Homo sapiens UBQLN3 Ubiquilin-3

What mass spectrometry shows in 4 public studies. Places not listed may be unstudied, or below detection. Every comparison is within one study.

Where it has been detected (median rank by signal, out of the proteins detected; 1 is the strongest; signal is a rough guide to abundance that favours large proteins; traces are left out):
- sperm: #3600 of 6300 (2 studies, 2600 to 4700)
- testis: #3900 of 5700 (1 study)

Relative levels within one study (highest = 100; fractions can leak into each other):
- haematopoietic and lymphoid cancer cell lines 100, prostate cancer cell lines 87, bone cancer cell lines 83, endometrium cancer cell lines 74, down to thyroid cancer cells 23